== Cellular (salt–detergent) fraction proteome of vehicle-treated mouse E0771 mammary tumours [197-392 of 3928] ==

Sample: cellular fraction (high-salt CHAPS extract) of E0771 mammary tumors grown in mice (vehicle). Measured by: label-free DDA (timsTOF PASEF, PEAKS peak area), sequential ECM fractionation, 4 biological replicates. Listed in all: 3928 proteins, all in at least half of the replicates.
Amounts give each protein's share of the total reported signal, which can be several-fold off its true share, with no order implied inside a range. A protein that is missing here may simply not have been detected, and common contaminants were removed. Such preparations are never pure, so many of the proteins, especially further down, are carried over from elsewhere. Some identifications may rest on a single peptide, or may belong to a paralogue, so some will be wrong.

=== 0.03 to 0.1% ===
Abce1 (ATP-binding cassette sub-family E member 1): known location: cytoplasm and mitochondrion; Acaa1a (3-ketoacyl-CoA thiolase A, peroxisomal): known location: peroxisome; Acot7 (Cytosolic acyl coenzyme A thioester hydrolase): known location: cytoplasm and cytosol; Adsl (Adenylosuccinate lyase); Adss2 (Adenylosuccinate synthetase isozyme 2): known location: cytoplasm and mitochondrion; Akr1a1 (Aldo-keto reductase family 1 member A1): known location: cytoplasm and cytosol; Akr1b8 (Aldose reductase-related protein 2): known location: cytoplasm; Aldh18a1 (Delta-1-pyrroline-5-carboxylate synthase): known location: mitochondrion.
Aldh9a1 (4-trimethylaminobutyraldehyde dehydrogenase): known location: cytoplasm and cytosol; Anp32b (Acidic leucine-rich nuclear phosphoprotein 32 family member B): known location: nucleus; Anxa4 (Annexin A4): known location: zymogen granule membrane; Anxa6 (Annexin A6): known location: cytoplasm and melanosome; Arhgap1 (Rho GTPase-activating protein 1): known location: cytoplasm; Arhgdia (Rho GDP-dissociation inhibitor 1): known location: cytoplasm; Arpc1b (Actin-related protein 2/3 complex subunit 1B): known location: cytoplasm and cytoskeleton; Arpc2 (Actin-related protein 2/3 complex subunit 2): known location: cytoplasm and cytoskeleton.
Arpc4 (Actin-related protein 2/3 complex subunit 4): known location: cytoplasm and cytoskeleton; Asns (Asparagine synthetase [glutamine-hydrolyzing]); Atp2a2 (Sarcoplasmic/endoplasmic reticulum calcium ATPase 2): known location: endoplasmic reticulum and sarcoplasmic reticulum membrane; Atp5po (ATP synthase peripheral stalk subunit OSCP, mitochondrial): known location: mitochondrion; Atp6v1b2 (V-type proton ATPase subunit B, brain isoform): known location: apical cell membrane and melanosome; Cacybp (Calcyclin-binding protein): known location: nucleus and cytoplasm; Cad (Multifunctional protein CAD): known location: cytoplasm and nucleus; Calm1 (Calmodulin-1): known location: cytoplasm and cytoskeleton.
Calu (Calumenin): known location: endoplasmic reticulum and Golgi; Capn2 (Calpain-2 catalytic subunit): known location: cytoplasm and cell membrane; Capza2 (F-actin-capping protein subunit alpha-2); Capzb (F-actin-capping protein subunit beta): known location: cytoplasm and cytoskeleton; Cavin1 (Caveolae-associated protein 1): known location: membrane and caveola; Cdc42 (Cell division control protein 42 homolog): known location: cell membrane and midbody; Ckap4 (Cytoskeleton-associated protein 4): known location: endoplasmic reticulum and cell membrane; Clic1 (Chloride intracellular channel protein 1): known location: nucleus and cytoplasm.
Col6a1 (Collagen alpha-1(VI) chain): known location: secreted and extracellular space; Copa (Coatomer subunit alpha): known location: cytoplasm and Golgi; Copb1 (Coatomer subunit beta): known location: cytoplasm and Golgi; Copb2 (Coatomer subunit beta'): known location: cytoplasm and cytosol; Coro1c (Coronin-1C): known location: cell membrane and cell projection; Crabp1 (Cellular retinoic acid-binding protein 1): known location: cytoplasm; Crmp1 (Dihydropyrimidinase-related protein 1): known location: cytoplasm and cytoskeleton; Cse1l (Exportin-2): known location: cytoplasm and nucleus.
Csnk2a1 (Casein kinase II subunit alpha): known location: nucleus; Ctsb (Cathepsin B): known location: lysosome and melanosome; Cyb5r3 (NADH-cytochrome b5 reductase 3): known location: endoplasmic reticulum and mitochondrion; Dbi (Acyl-CoA-binding protein): known location: endoplasmic reticulum and Golgi; Dhx15 (ATP-dependent RNA helicase DHX15): known location: nucleus and nucleolus; Dhx9 (ATP-dependent RNA helicase A): known location: nucleus and nucleoplasm; Eef1d (Elongation factor 1-delta): known location: nucleus; Eftud2 (116 kDa U5 small nuclear ribonucleoprotein component): known location: nucleus.
Eif3a (Eukaryotic translation initiation factor 3 subunit A): known location: cytoplasm and cytoskeleton; Eif3b (Eukaryotic translation initiation factor 3 subunit B): known location: cytoplasm and stress granule; Eif3c (Eukaryotic translation initiation factor 3 subunit C): known location: cytoplasm; Eif3l (Eukaryotic translation initiation factor 3 subunit L): known location: cytoplasm; Eif3m (Eukaryotic translation initiation factor 3 subunit M): known location: cytoplasm; Erp44 (Endoplasmic reticulum resident protein 44): known location: endoplasmic reticulum; Esd (S-formylglutathione hydrolase): known location: cytoplasm and cytoplasmic vesicle; Etfa (Electron transfer flavoprotein subunit alpha, mitochondrial): known location: mitochondrion.
Ezr (Ezrin): known location: apical cell membrane and cell projection; Fabp4 (Fatty acid-binding protein, adipocyte): known location: cytoplasm and nucleus; Farsb (Phenylalanine--tRNA ligase beta subunit): known location: cytoplasm; Fbl (rRNA 2'-O-methyltransferase fibrillarin): known location: nucleus and nucleolus; Fh (Fumarate hydratase, mitochondrial): known location: mitochondrion and cytoplasm; Fkbp4 (Peptidyl-prolyl cis-trans isomerase FKBP4): known location: cytoplasm and cytosol; G3bp1 (Ras GTPase-activating protein-binding protein 1): known location: cytoplasm and cytosol; G6pdx (Glucose-6-phosphate 1-dehydrogenase X): known location: cytoplasm and cytosol.
Galk1 (Galactokinase); Gars1 (Glycine--tRNA ligase): known location: cytoplasm and mitochondrion; Glod4 (Glyoxalase domain-containing protein 4): known location: mitochondrion; Gls (Glutaminase kidney isoform, mitochondrial): known location: mitochondrion and cytoplasm; Glud1 (Glutamate dehydrogenase 1, mitochondrial): known location: mitochondrion and endoplasmic reticulum; Gsto1 (Glutathione S-transferase omega-1): known location: cytoplasm and cytosol; H1-4 (Histone H1.4): known location: nucleus and chromosome; H2-D1 (H-2 class I histocompatibility antigen, D-B alpha chain): known location: membrane.
H2ac12 (Histone H2A type 1-H): known location: nucleus and chromosome; H2ac20 (Histone H2A type 2-C): known location: nucleus and chromosome; Hadha (Trifunctional enzyme subunit alpha, mitochondrial): known location: mitochondrion; Hdlbp (Vigilin): known location: cytoplasm and nucleus; Hibadh (3-hydroxyisobutyrate dehydrogenase, mitochondrial): known location: mitochondrion; Hk1 (Hexokinase-1): known location: mitochondrion and cytoplasm; Hmgb1 (High mobility group protein B1): known location: nucleus and cytoplasm; Hnrnpa0 (Heterogeneous nuclear ribonucleoprotein A0): known location: nucleus.
Hnrnpab (Heterogeneous nuclear ribonucleoprotein A/B): known location: nucleus and cytoplasm; Hsph1 (Heat shock protein 105 kDa): known location: cytoplasm and nucleus; Idh2 (Isocitrate dehydrogenase [NADP], mitochondrial): known location: mitochondrion; Immt (MICOS complex subunit Mic60): known location: mitochondrion; Impdh2 (Inosine-5'-monophosphate dehydrogenase 2): known location: cytoplasm and nucleus; Ipo5 (Importin-5): known location: cytoplasm and nucleus; Isg15 (Ubiquitin-like protein ISG15): known location: cytoplasm and secreted; Itgb1 (Integrin beta-1): known location: cell membrane and cell projection.
Lars1 (Leucine--tRNA ligase, cytoplasmic): known location: cytoplasm; Lcp1 (Plastin-2): known location: cytoplasm and cytoskeleton; Lrp1 (Prolow-density lipoprotein receptor-related protein 1): known location: cell membrane and membrane; Lrpprc (Leucine-rich PPR motif-containing protein, mitochondrial): known location: mitochondrion and nucleus; Lta4h (Leukotriene A-4 hydrolase): known location: cytoplasm; Ltf (Lactotransferrin): known location: secreted and cytoplasmic granule; Man2a1 (Alpha-mannosidase 2): known location: Golgi; Mcm3 (DNA replication licensing factor MCM3): known location: nucleus and chromosome.
Mcm7 (DNA replication licensing factor MCM7): known location: nucleus and chromosome; Mtap (S-methyl-5'-thioadenosine phosphorylase): known location: cytoplasm and nucleus; Mtco2 (Cytochrome c oxidase subunit 2): known location: mitochondrion; Mthfd1l (Monofunctional C1-tetrahydrofolate synthase, mitochondrial): known location: mitochondrion; Myl6 (Myosin light polypeptide 6); Nampt (Nicotinamide phosphoribosyltransferase): known location: nucleus and cytoplasm; Nap1l1 (Nucleosome assembly protein 1-like 1): known location: nucleus and cytoplasm; Nars1 (Asparagine--tRNA ligase, cytoplasmic): known location: cytoplasm.
Ndrg1 (Protein NDRG1): known location: cytoplasm and cytosol; Nme2 (Nucleoside diphosphate kinase B): known location: cytoplasm and cell projection; Nono (Non-POU domain-containing octamer-binding protein): known location: nucleus and nucleolus; Nop56 (Nucleolar protein 56): known location: nucleus and nucleolus; Nop58 (Nucleolar protein 58): known location: nucleus and nucleolus; Ogdh (2-oxoglutarate dehydrogenase complex component E1): known location: mitochondrion and nucleus; Paics (Bifunctional phosphoribosylaminoimidazole carboxylase/phosphoribosylaminoimidazole succinocarboxamide synthetase); Pcbp2 (Poly(rC)-binding protein 2): known location: nucleus and cytoplasm.
Pcna (Proliferating cell nuclear antigen): known location: nucleus; Pdcd6ip (Programmed cell death 6-interacting protein): known location: cytoplasm and cytosol; Pdhb (Pyruvate dehydrogenase E1 component subunit beta, mitochondrial): known location: mitochondrion; Pfas (Phosphoribosylformylglycinamidine synthase): known location: cytoplasm; Pfkl (ATP-dependent 6-phosphofructokinase, liver type): known location: cytoplasm; Pgm1 (Phosphoglucomutase-1): known location: cytoplasm; Pnp (Purine nucleoside phosphorylase): known location: cytoplasm; Por (NADPH--cytochrome P450 reductase): known location: endoplasmic reticulum.
Ppa1 (Inorganic pyrophosphatase): known location: cytoplasm; Ppib (Peptidyl-prolyl cis-trans isomerase B): known location: endoplasmic reticulum and melanosome; Prdx5 (Peroxiredoxin-5, mitochondrial): known location: mitochondrion and cytoplasm; Prdx6 (Peroxiredoxin-6): known location: cytoplasm and lysosome; Prpf19 (Pre-mRNA-processing factor 19): known location: nucleus and nucleoplasm; Prpf8 (Pre-mRNA-processing-splicing factor 8): known location: nucleus; Prps1 (Ribose-phosphate pyrophosphokinase 1); Psma1 (Proteasome subunit alpha type-1): known location: cytoplasm and nucleus.
Psma4 (Proteasome subunit alpha type-4): known location: cytoplasm and nucleus; Psma5 (Proteasome subunit alpha type-5): known location: cytoplasm and nucleus; Psma6 (Proteasome subunit alpha type-6): known location: cytoplasm and nucleus; Psma7 (Proteasome subunit alpha type-7): known location: cytoplasm and nucleus; Psmb1 (Proteasome subunit beta type-1): known location: cytoplasm and nucleus; Psmb3 (Proteasome subunit beta type-3): known location: cytoplasm and nucleus; Psmc2 (26S proteasome regulatory subunit 7): known location: cytoplasm; Psmc3 (26S proteasome regulatory subunit 6A): known location: cytoplasm and nucleus.
Psmc5 (26S proteasome regulatory subunit 8): known location: cytoplasm and nucleus; Psmc6 (26S proteasome regulatory subunit 10B): known location: cytoplasm and nucleus; Psmd1 (26S proteasome non-ATPase regulatory subunit 1); Psmd2 (26S proteasome non-ATPase regulatory subunit 2); Psmd5 (26S proteasome non-ATPase regulatory subunit 5); Ptma (Prothymosin alpha): known location: nucleus; Pzp (Pregnancy zone protein): known location: secreted; Rab14 (Ras-related protein Rab-14): known location: recycling endosome and early endosome membrane.
Rab1a (Ras-related protein Rab-1A): known location: Golgi and endoplasmic reticulum; Rab7a (Ras-related protein Rab-7a): known location: cytoplasmic vesicle and phagosome membrane; Rars1 (Arginine--tRNA ligase, cytoplasmic): known location: cytoplasm and cytosol; Rcc2 (Protein RCC2): known location: nucleus and nucleolus; Rpl10 (Large ribosomal subunit protein uL16): known location: cytoplasm; Rpl14 (Large ribosomal subunit protein eL14): known location: cytoplasm; Rpl15 (Large ribosomal subunit protein eL15): known location: cytoplasm; Rpl17 (Large ribosomal subunit protein uL22): known location: cytoplasm.
Rpl19 (Large ribosomal subunit protein eL19): known location: cytoplasm; Rpl21 (Large ribosomal subunit protein eL21): known location: cytoplasm and cytosol; Rpl22 (Large ribosomal subunit protein eL22): known location: cytoplasm; Rpl24 (Large ribosomal subunit protein eL24): known location: cytoplasm; Rpl37a (Large ribosomal subunit protein eL43): known location: cytoplasm; Rpl8 (Large ribosomal subunit protein uL2): known location: cytoplasm; Rpl9 (Large ribosomal subunit protein uL6): known location: cytoplasm; Rpn1 (Dolichyl-diphosphooligosaccharide--protein glycosyltransferase subunit 1): known location: endoplasmic reticulum.
Rps12 (Small ribosomal subunit protein eS12): known location: nucleus and nucleolus; Rps14 (Small ribosomal subunit protein uS11): known location: cytoplasm and nucleus; Rps17 (Small ribosomal subunit protein eS17): known location: cytoplasm and nucleus; Rps20 (Small ribosomal subunit protein uS10): known location: cytoplasm; Rps24 (Small ribosomal subunit protein eS24): known location: cytoplasm and nucleus; Rps25 (Small ribosomal subunit protein eS25): known location: cytoplasm; Rps26 (Small ribosomal subunit protein eS26): known location: cytoplasm and cytosol; Rps27a (Ubiquitin-ribosomal protein eS31 fusion protein): known location: cytoplasm and nucleus.
Rps9 (Small ribosomal subunit protein uS4): known location: cytoplasm and nucleus; Ruvbl2 (RuvB-like 2): known location: nucleus and nucleoplasm; S100a9 (Protein S100-A9): known location: secreted and cytoplasm; Sdha (Succinate dehydrogenase [ubiquinone] flavoprotein subunit, mitochondrial): known location: mitochondrion; Sec31a (Protein transport protein Sec31A): known location: cytoplasm and cytoplasmic vesicle; Septin2 (Septin-2): known location: cytoplasm and cytoskeleton; Sf3b3 (Splicing factor 3B subunit 3): known location: nucleus; Sfpq (Splicing factor, proline- and glutamine-rich): known location: nucleus and cytoplasm.
Slc25a4 (ADP/ATP translocase 1): known location: mitochondrion and membrane; Snrpd3 (Small nuclear ribonucleoprotein Sm D3): known location: cytoplasm and cytosol; Stat1 (Signal transducer and activator of transcription 1): known location: cytoplasm and nucleus; Strap (Serine-threonine kinase receptor-associated protein): known location: cytoplasm and nucleus; Tagln2 (Transgelin-2); Taldo1 (Transaldolase): known location: nucleus and cytoplasm; Tmed10 (Transmembrane emp24 domain-containing protein 10): known location: endoplasmic reticulum and Golgi; Tmpo (Lamina-associated polypeptide 2, isoforms alpha/zeta): known location: nucleus and chromosome.
Top2a (DNA topoisomerase 2-alpha): known location: cytoplasm and nucleus; Tpp2 (Tripeptidyl-peptidase 2): known location: cytoplasm and nucleus; Tubb6 (Tubulin beta-6 chain): known location: cytoplasm and cytoskeleton; Tufm (Elongation factor Tu, mitochondrial): known location: mitochondrion; Txndc5 (Thioredoxin domain-containing protein 5): known location: endoplasmic reticulum; Uqcrc1 (Cytochrome b-c1 complex subunit 1, mitochondrial): known location: mitochondrion; Usp5 (Ubiquitin carboxyl-terminal hydrolase 5): known location: cytoplasm and stress granule; Vdac3 (Non-selective voltage-gated ion channel VDAC3): known location: mitochondrion and membrane.
Xdh (Xanthine dehydrogenase/oxidase): known location: cytoplasm and peroxisome; Xpo1 (Exportin-1): known location: cytoplasm and nucleus; Ywhag (14-3-3 protein gamma): known location: cytoplasm and cytosol; Ywhah (14-3-3 protein eta): known location: cytoplasm.